Trypanosoma cruzi Tc00.1047053510055.60 – Methyltransferase

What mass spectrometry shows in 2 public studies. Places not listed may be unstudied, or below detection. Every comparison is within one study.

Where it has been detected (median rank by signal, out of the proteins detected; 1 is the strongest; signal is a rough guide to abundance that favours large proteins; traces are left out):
- cultured cells	rank 580 of 3200 (1 study)
- amastigotes	rank 910 of 4700 (1 study)
- epimastigotes	rank 1300 of 7500 (1 study)
- trypomastigotes	rank 1200 of 3400 (1 study)
- cultured cells (Trypanosoma cruzi with Rattus norvegicus)	rank 1500 of 3100 (1 study)

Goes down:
- metacyclic trypomastigotes vs epimastigotes [Trypanosoma cruzi Sylvio X10 metacyclic trypomastigotes purified from culture vs Trypanosoma cruzi Sylvio X10 epimastigotes from axenic culture]: 1.4x (n=4)
- amastigotes vs epimastigotes [Trypanosoma cruzi Sylvio X10 amastigotes purified from infected H9-C2 cardiomyocyte cultures vs Trypanosoma cruzi Sylvio X10 epimastigotes from axenic culture]: 3.3x (n=4)
- cell-derived trypomastigotes vs epimastigotes [Trypanosoma cruzi Sylvio X10 cell culture-derived trypomastigotes from infected H9-C2 cardiomyocyte cultures vs Trypanosoma cruzi Sylvio X10 epimastigotes from axenic culture]: 1.4x (n=4)